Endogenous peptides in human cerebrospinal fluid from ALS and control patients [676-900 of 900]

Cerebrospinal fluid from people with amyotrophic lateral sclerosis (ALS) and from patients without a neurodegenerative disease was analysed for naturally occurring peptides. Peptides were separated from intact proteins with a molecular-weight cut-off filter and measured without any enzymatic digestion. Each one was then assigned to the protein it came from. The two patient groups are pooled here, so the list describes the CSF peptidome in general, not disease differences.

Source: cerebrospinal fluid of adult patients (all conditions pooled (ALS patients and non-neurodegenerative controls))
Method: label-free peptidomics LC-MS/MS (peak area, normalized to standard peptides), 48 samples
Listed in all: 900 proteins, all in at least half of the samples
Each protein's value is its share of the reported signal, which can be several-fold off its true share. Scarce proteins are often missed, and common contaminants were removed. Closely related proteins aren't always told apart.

rank,gene,name,amount (ppm)
676,CNTNAP3,Contactin-associated protein-like 3,2.3
677,POSTN,Periostin,2.3
678,COL1A2,Collagen alpha-2(I) chain,2.3
679,GALNT16,Polypeptide N-acetylgalactosaminyltransferase 16,2.3
680,RPH3A,Rabphilin-3A,2.3
681,PRDX6,Peroxiredoxin-6,2.3
682,MAP2,Microtubule-associated protein 2,2.3
683,NTRK3,NT-3 growth factor receptor,2.3
684,PGAM1,Phosphoglycerate mutase 1,2.2
685,FLNA,Filamin-A,2.2
686,SERPINF1,Pigment epithelium-derived factor,2.2
687,F9,Coagulation factor IX,2.2
688,SEC62,Translocation protein SEC62,2.2
689,TM9SF2,Transmembrane 9 superfamily member 2,2.2
690,PPP1R1B,Protein phosphatase 1 regulatory subunit 1B,2.1
691,SCN2A,Sodium channel protein type 2 subunit alpha,2.1
692,PTPRT,Receptor-type tyrosine-protein phosphatase T,2
693,SEPTIN7,Septin-7,2
694,HSPA13,Heat shock 70 kDa protein 13,2
695,NMB,Neuromedin-B,2
696,LRIG1,Leucine-rich repeats and immunoglobulin-like domains protein 1,2
697,GREM1,Gremlin-1,2
698,LOX,Protein-lysine 6-oxidase,1.9
699,CSPG4,Chondroitin sulfate proteoglycan 4,1.9
700,RTBDN,Retbindin,1.9
701,NID2,Nidogen-2,1.9
702,CALR,Calreticulin,1.9
703,SUMF1,Formylglycine-generating enzyme,1.9
704,TIMP3,Metalloproteinase inhibitor 3,1.9
705,DIPK1C,Divergent protein kinase domain 1C,1.9
706,TNIP1,TNFAIP3-interacting protein 1,1.8
707,CSTB,Cystatin-B,1.8
708,CHMP6,Charged multivesicular body protein 6,1.8
709,CX3CL1,Fractalkine,1.8
710,ADGRL1,Adhesion G protein-coupled receptor L1,1.8
711,STMN3,Stathmin-3,1.8
712,GPC1,Glypican-1,1.8
713,MSN,Moesin,1.8
714,FSTL1,Follistatin-related protein 1,1.8
715,TINAGL1,Tubulointerstitial nephritis antigen-like,1.7
716,MFSD6,Major facilitator superfamily domain-containing protein 6,1.7
717,SLC3A2,Amino acid transporter heavy chain SLC3A2,1.7
718,FKBP3,Peptidyl-prolyl cis-trans isomerase FKBP3,1.7
719,PRKAR1B,cAMP-dependent protein kinase type I-beta regulatory subunit,1.7
720,APOF,Apolipoprotein F,1.7
721,CXCL12,Stromal cell-derived factor 1,1.7
722,CORT,Cortistatin,1.7
723,CD14,Monocyte differentiation antigen CD14,1.7
724,NDRG1,Protein NDRG1,1.7
725,LGALS1,Galectin-1,1.6
726,ACYP2,Acylphosphatase-2,1.6
727,CPE,Carboxypeptidase E,1.6
728,LRP8,Low-density lipoprotein receptor-related protein 8,1.6
729,SLC6A1,Sodium- and chloride-dependent GABA transporter 1,1.6
730,PDGFB,Platelet-derived growth factor subunit B,1.6
731,RPL3,Large ribosomal subunit protein uL3,1.6
732,RPL7A,Large ribosomal subunit protein eL8,1.6
733,NRN1,Neuritin,1.6
734,CFL1,Cofilin-1,1.6
735,CAVIN1,Caveolae-associated protein 1,1.6
736,IGSF21,Immunoglobulin superfamily member 21,1.6
737,ACO2,"Aconitate hydratase, mitochondrial",1.5
738,COL6A3,Collagen alpha-3(VI) chain,1.5
739,BACE1,Beta-secretase 1,1.5
740,PDCD5,Programmed cell death protein 5,1.5
741,TNFSF13,Tumor necrosis factor ligand superfamily member 13,1.5
742,SELENBP1,Methanethiol oxidase,1.5
743,SLC9A1,Sodium/hydrogen exchanger 1,1.5
744,SLITRK2,SLIT and NTRK-like protein 2,1.4
745,IGKV6D-21,Immunoglobulin kappa variable 6D-21,1.4
746,YWHAQ,14-3-3 protein theta,1.4
747,CXCL17,C-X-C motif chemokine 17,1.4
748,COL6A2,Collagen alpha-2(VI) chain,1.4
749,EPN1,Epsin-1,1.4
750,ERLIN1,Erlin-1,1.4
751,PCDHGC5,Protocadherin gamma-C5,1.4
752,TREM2,Triggering receptor expressed on myeloid cells 2,1.4
753,PDIA3,Protein disulfide-isomerase A3,1.4
754,MYDGF,Myeloid-derived growth factor,1.4
755,UBE2O,(E3-independent) E2 ubiquitin-conjugating enzyme,1.4
756,STX1B,Syntaxin-1B,1.4
757,RPL23A,Large ribosomal subunit protein uL23,1.4
758,SLC12A2,Solute carrier family 12 member 2,1.4
759,RPSA,Small ribosomal subunit protein uS2,1.3
760,C1QL3,Complement C1q-like protein 3,1.3
761,DPM3,Dolichol-phosphate mannosyltransferase subunit 3,1.3
762,HMGN2,Non-histone chromosomal protein HMG-17,1.3
763,UQCR10,Cytochrome b-c1 complex subunit 9,1.3
764,HLA-DRB1,"HLA class II histocompatibility antigen, DRB1 beta chain",1.3
765,GNB1,Guanine nucleotide-binding protein G(I)/G(S)/G(T) subunit beta-1,1.3
766,HCG22,Protein PBMUCL2,1.2
767,MMP28,Matrix metalloproteinase-28,1.2
768,RARRES2,Retinoic acid receptor responder protein 2,1.2
769,RTN4R,Reticulon-4 receptor,1.2
770,CD5L,CD5 antigen-like,1.2
771,FABP5,Fatty acid-binding protein 5,1.2
772,RTN4RL2,Reticulon-4 receptor-like 2,1.2
773,EIF5A,Eukaryotic translation initiation factor 5A-1,1.2
774,COL8A1,Collagen alpha-1(VIII) chain,1.1
775,SULF2,Extracellular sulfatase Sulf-2,1.1
776,CD9,CD9 antigen,1.1
777,PPBP,Platelet basic protein,1.1
778,CNP,"2',3'-cyclic-nucleotide 3'-phosphodiesterase",1.1
779,SLC16A1,Monocarboxylate transporter 1,1.1
780,TPP1,Tripeptidyl-peptidase 1,1.1
781,UXS1,UDP-glucuronic acid decarboxylase 1,1.1
782,LDHB,L-lactate dehydrogenase B chain,1
783,PON1,Serum paraoxonase/arylesterase 1,1
784,TUBB,Tubulin beta chain,0.99
785,COL4A2,Collagen alpha-2(IV) chain,0.99
786,A1BG,Alpha-1B-glycoprotein,0.98
787,IGHM,Immunoglobulin heavy constant mu,0.95
788,HNRNPK,Heterogeneous nuclear ribonucleoprotein K,0.93
789,H2AC21,Histone H2A type 2-B,0.92
790,TGFBR3,Transforming growth factor beta receptor type 3,0.91
791,BCAS1,Breast carcinoma-amplified sequence 1,0.91
792,GALNT6,Polypeptide N-acetylgalactosaminyltransferase 6,0.9
793,H1-2,Histone H1.2,0.88
794,YBX1,Y-box-binding protein 1,0.87
795,ADAM23,Disintegrin and metalloproteinase domain-containing protein 23,0.86
796,TMEFF2,Tomoregulin-2,0.86
797,GRIN1,"Glutamate receptor ionotropic, NMDA 1",0.85
798,ILF3,Interleukin enhancer-binding factor 3,0.85
799,SPTBN1,"Spectrin beta chain, non-erythrocytic 1",0.85
800,DDAH1,"N(G),N(G)-dimethylarginine dimethylaminohydrolase 1",0.85
801,CCN3,CCN family member 3,0.84
802,SNN,Stannin,0.81
803,SPINK5,Serine protease inhibitor Kazal-type 5,0.8
804,PTPRS,Receptor-type tyrosine-protein phosphatase S,0.79
805,CEMIP,Cell migration-inducing and hyaluronan-binding protein,0.78
806,PARP1,Poly [ADP-ribose] polymerase 1,0.76
807,KIAA0319L,Dyslexia-associated protein KIAA0319-like protein,0.75
808,EMILIN1,EMILIN-1,0.74
809,IGFBP3,Insulin-like growth factor-binding protein 3,0.73
810,CCL21,C-C motif chemokine 21,0.73
811,GPRC5B,G-protein coupled receptor family C group 5 member B,0.72
812,IGHV3-38,Probable non-functional immunoglobulin heavy variable 3-38,0.72
813,ADAM11,Disintegrin and metalloproteinase domain-containing protein 11,0.71
814,RFNG,"Beta-1,3-N-acetylglucosaminyltransferase radical fringe",0.7
815,PRRG3,Transmembrane gamma-carboxyglutamic acid protein 3,0.7
816,AHCYL1,S-adenosylhomocysteine hydrolase-like protein 1,0.7
817,LRP1,Prolow-density lipoprotein receptor-related protein 1,0.7
818,EVA1B,Protein eva-1 homolog B,0.69
819,GOLIM4,Golgi integral membrane protein 4,0.67
820,WNT6,Protein Wnt-6,0.67
821,B3GAT3,Galactosylgalactosylxylosylprotein 3-beta-glucuronosyltransferase 3,0.66
822,SEMA4C,Semaphorin-4C,0.65
823,SLC4A4,Electrogenic sodium bicarbonate cotransporter 1,0.65
824,NCBP2AS2,Protein NCBP2AS2,0.65
825,BCAM,Basal cell adhesion molecule,0.64
826,PTPRF,Receptor-type tyrosine-protein phosphatase F,0.63
827,RPL10,Large ribosomal subunit protein uL16,0.6
828,ST13,Hsc70-interacting protein,0.58
829,SFN,14-3-3 protein sigma,0.56
830,LY6H,Lymphocyte antigen 6H,0.56
831,S100A9,Protein S100-A9,0.55
832,RPS15,Small ribosomal subunit protein uS19,0.54
833,TXNDC12,Thioredoxin domain-containing protein 12,0.54
834,SLC20A2,Sodium-dependent phosphate transporter 2,0.54
835,RNASE6,Ribonuclease K6,0.54
836,FXYD3,FXYD domain-containing ion transport regulator 3,0.53
837,KIAA1549L,UPF0606 protein KIAA1549L,0.53
838,GRID2,"Glutamate receptor ionotropic, delta-2",0.52
839,GRP,Gastrin-releasing peptide,0.52
840,RPL6,Large ribosomal subunit protein eL6,0.5
841,TFRC,Transferrin receptor protein 1,0.5
842,MAN2A2,Alpha-mannosidase 2x,0.49
843,PCDH9,Protocadherin-9,0.49
844,CREG2,Protein CREG2,0.47
845,PFN1,Profilin-1,0.46
846,XRCC6,X-ray repair cross-complementing protein 6,0.46
847,FGFR3,Fibroblast growth factor receptor 3,0.46
848,TMEM30A,Cell cycle control protein 50A,0.46
849,PLXNA4,Plexin-A4,0.45
850,TPM4,Tropomyosin alpha-4 chain,0.45
851,NPM1,Nucleophosmin,0.44
852,NONO,Non-POU domain-containing octamer-binding protein,0.43
853,PCDHGA3,Protocadherin gamma-A3,0.42
854,NRXN3,Neurexin-3,0.41
855,MTSS2,Protein MTSS 2,0.4
856,VSIG4,V-set and immunoglobulin domain-containing protein 4,0.39
857,GASK1B,Golgi-associated kinase 1B,0.39
858,ADAMTS18,A disintegrin and metalloproteinase with thrombospondin motifs 18,0.38
859,KITLG,Kit ligand,0.37
860,JUP,Junction plakoglobin,0.36
861,RPS11,Small ribosomal subunit protein uS17,0.35
862,MAN2B2,Epididymis-specific alpha-mannosidase,0.35
863,GRM5,Metabotropic glutamate receptor 5,0.34
864,LRPAP1,Alpha-2-macroglobulin receptor-associated protein,0.34
865,OPALIN,Opalin,0.33
866,RPL23,Large ribosomal subunit protein uL14,0.33
867,PALM,Paralemmin-1,0.33
868,SPPL3,Signal peptide peptidase-like 3,0.33
869,RPS4X,"Small ribosomal subunit protein eS4, X isoform",0.32
870,B4GALNT1,"Beta-1,4 N-acetylgalactosaminyltransferase 1",0.31
871,RPL29,Large ribosomal subunit protein eL29,0.31
872,RPS6,Small ribosomal subunit protein eS6,0.31
873,CNTNAP2,Contactin-associated protein-like 2,0.3
874,ZYX,Zyxin,0.3
875,THSD7A,Thrombospondin type-1 domain-containing protein 7A,0.3
876,GAL,Galanin peptides,0.28
877,PHB2,Prohibitin-2,0.28
878,TPM1,Tropomyosin alpha-1 chain,0.27
879,GMPR2,GMP reductase 2,0.27
880,TMBIM6,Bax inhibitor 1,0.24
881,EPB41,Protein 4.1,0.24
882,SORCS1,VPS10 domain-containing receptor SorCS1,0.24
883,PCBP1,Poly(rC)-binding protein 1,0.23
884,DPP7,Dipeptidyl peptidase 2,0.22
885,ARF5,ADP-ribosylation factor 5,0.21
886,THY1,Thy-1 membrane glycoprotein,0.21
887,QDPR,Dihydropteridine reductase,0.21
888,IDE,Insulin-degrading enzyme,0.19
889,THBD,Thrombomodulin,0.18
890,MAN1A2,"Mannosyl-oligosaccharide 1,2-alpha-mannosidase IB",0.18
891,IGLV2-11,Immunoglobulin lambda variable 2-11,0.17
892,MT1E,Metallothionein-1E,0.17
893,PPM1L,Protein phosphatase 1L,0.13
894,COL28A1,Collagen alpha-1(XXVIII) chain,0.12
895,CACYBP,Calcyclin-binding protein,0.11
896,ADAMTSL1,ADAMTS-like protein 1,0.099
897,MAPRE1,Microtubule-associated protein RP/EB family member 1,0.09
898,ADAMTS17,A disintegrin and metalloproteinase with thrombospondin motifs 17,0.088
899,ARG1,Arginase-1,0.067
900,BMP7,Bone morphogenetic protein 7,0.021